# TG 40:0

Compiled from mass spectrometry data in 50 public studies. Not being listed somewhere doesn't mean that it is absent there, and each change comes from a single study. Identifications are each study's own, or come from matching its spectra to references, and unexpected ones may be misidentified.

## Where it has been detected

* blood plasma (Homo sapiens) | 12 studies
* blood serum (Homo sapiens) | 5 studies
* sciatic nerve (Mus musculus) | 3 studies
* cerebral cortex (Mus musculus) | 3 studies
* Huh-7 Lok cells (Homo sapiens) | 2 studies
* subcutaneous adipose tissue (Homo sapiens) | 2 studies
* retina (Mus musculus) | 2 studies
* blood plasma (Mus musculus) | 2 studies
* basal ganglia (Mus musculus) | 2 studies
* cerebellum (Mus musculus) | 2 studies
* hippocampus (Mus musculus) | 2 studies
* hypothalamus (Mus musculus) | 2 studies
* medulla (Mus musculus) | 2 studies
* midbrain (Mus musculus) | 2 studies
* olfactory bulb (Mus musculus) | 2 studies
* pons (Mus musculus) | 2 studies
* thalamus (Mus musculus) | 2 studies
* lung airways (Mus musculus) | 2 studies
* liver (Mus musculus) | 2 studies
* eggs (Aedes albopictus) | 1 study
* Huh7 cells (Homo sapiens) | 1 study
* pancreatic cyst fluid (Homo sapiens) | 1 study
* skeletal muscle (Homo sapiens) | 1 study
* muscle (Homo sapiens) | 1 study
* visceral adipose tissue (Homo sapiens) | 1 study
* liver (Homo sapiens) | 1 study
* prostate (Homo sapiens) | 1 study
* 22Rv1 cells (Homo sapiens) | 1 study
* intestinal lumen (Homo sapiens) | 1 study
* stool (Homo sapiens) | 1 study
* aortic valve (Homo sapiens) | 1 study
* dorsal root ganglion (Mus musculus) | 1 study
* skeletal muscle (Mus musculus) | 1 study
* kidney (Mus musculus) | 1 study
* ear skin (Mus musculus) | 1 study
* heart (Mus musculus) | 1 study
* inguinal adipose tissue (Mus musculus) | 1 study
* perigonadal adipose tissue (Mus musculus) | 1 study
* feces (Mus musculus) | 1 study
* blood plasma (Rattus norvegicus) | 1 study
* distal colon (Rattus norvegicus) | 1 study
* colon (Rattus norvegicus) | 1 study
* intestinal neoplasm (Rattus norvegicus) | 1 study
* blood serum (Rattus norvegicus) | 1 study
* kidney (Rattus norvegicus) | 1 study

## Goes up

* saturated fat diet (4 weeks) vs baseline, in blood plasma from adult women: 3.4× (n=7)
* 2 h after GLA-rich meal vs fasting baseline, in blood plasma of healthy adults in a meal-challenge crossover study: 4× (n=22)
* 2 h after control fat meal vs fasting baseline, in blood plasma of healthy adults in a meal-challenge crossover study: 4.5× (n=20)
* 2 h vs 0 h after a control-fat meal, in blood plasma of healthy adult volunteers: 5.7× (n=20)
* 4 h vs 0 h after a control-fat meal, in blood plasma of healthy adult volunteers: 3.9× (n=20)
* 2 h vs 0 h after a gamma-linolenic acid (borage oil) meal, in blood plasma of healthy adult volunteers: 4.9× (n=22)
* 4 h vs 0 h after a gamma-linolenic acid (borage oil) meal, in blood plasma of healthy adult volunteers: 3.1× (n=22)
* 2 h after control fat meal vs before the meal, in blood plasma of healthy adults: 4.1× (n=20)
* 4 h after control fat meal vs before the meal, in blood plasma of healthy adults: 2.6× (n=20)
* 2 h after GLA-rich borage oil meal vs before the meal, in blood plasma of healthy adults: 3.6× (n=22)
* 4 h after GLA-rich borage oil meal vs before the meal, in blood plasma of healthy adults: 2.4× (n=22)
* 2 h vs 0 h after control fat meal, in blood plasma of healthy adults: 2.8× (n=20)
* 4 h vs 0 h after control fat meal, in blood plasma of healthy adults: 2× (n=20)
* 2 h vs 0 h after gamma-linolenic acid fat meal, in blood plasma of healthy adults: 2.6× (n=22)
* 4 h vs 0 h after gamma-linolenic acid fat meal, in blood plasma of healthy adults: 1.9× (n=22)
* 2 h vs 0 h after a control fat meal, in blood plasma of healthy adults: 18× (n=20)
* 4 h vs 0 h after a control fat meal, in blood plasma of healthy adults: 9.2× (n=20)
* 2 h vs 0 h after a gamma-linolenic acid-rich fat meal, in blood plasma of healthy adults: 19× (n=22)
* 4 h vs 0 h after a gamma-linolenic acid-rich fat meal, in blood plasma of healthy adults: 11× (n=22)
* 2 h after GLA fat meal vs baseline, in blood plasma of healthy adult volunteers: 8.8× (n=22)
* 4 h after GLA fat meal vs baseline, in blood plasma of healthy adult volunteers: 5.2× (n=22)
* 2 h after control fat meal vs baseline, in blood plasma of healthy adult volunteers: 9.8× (n=20)
* 4 h after control fat meal vs baseline, in blood plasma of healthy adult volunteers: 5.8× (n=20)
* 2 h vs 0 h after control fat meal, in blood plasma of healthy adult humans: 24× (n=20)
* 4 h vs 0 h after control fat meal, in blood plasma of healthy adult humans: 14× (n=20)
* 2 h vs 0 h after gamma-linolenic acid fat meal, in blood plasma of healthy adult humans: 18× (n=22)
* 4 h vs 0 h after gamma-linolenic acid fat meal, in blood plasma of healthy adult humans: 10× (n=22)
* 2 h after control fat meal vs before the meal, in blood plasma of healthy adults: 6.8× (n=20)
* 4 h after control fat meal vs before the meal, in blood plasma of healthy adults: 4.4× (n=20)
* 2 h after GLA-rich borage oil meal vs before the meal, in blood plasma of healthy adults: 6.7× (n=22)
* 4 h after GLA-rich borage oil meal vs before the meal, in blood plasma of healthy adults: 4.2× (n=22)
* 4 h after control fat meal vs before the meal, in blood plasma of healthy adults: 10× (n=20)
* 4 h after gamma-linolenic acid (borage oil) meal vs before the meal, in blood plasma of healthy adults: 9.7× (n=22)
* lauric acid-rich diet vs normal chow, both with vehicle, in plasma of female mice with experimental autoimmune encephalomyelitis: 2000× (n=9)
* after meal vs before meal, high-fat diet, in blood plasma of rats fed a high-fat diet: 2.4× (n=10)
* high-fat diet vs low-fat control diet, after meal, in blood plasma of rats fed a high-fat diet vs blood plasma of rats fed a low-fat control diet: 2× (n=10)
* ozone vs filtered air, saline-sensitized, in microdissected lung airways of adult male BALB/c mice: 2.1× (n=8)
* obese vs lean, subcutaneous depot, in subcutaneous white adipose tissue pools from humans: 2.1× (n=3)

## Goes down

* fish oil vs no fish oil, both with AOM, in colon of rats: 2.9× (n=3)
* fish oil vs no fish oil, without tumor, in distal colon of rats: 2.8× (n=3)
* high-fat diet vs control diet, at 16 weeks, in dorsal root ganglia of male C57BL/6 mice: 1.6× (n=10)
* Spade vs wild type at 10 weeks, in ear skin of mice at 10 weeks of age: quantified only in WT 10w (n=3)
* house dust mite sensitization vs saline, filtered air, in microdissected lung airways of adult male BALB/c mice: 1.7× (n=8)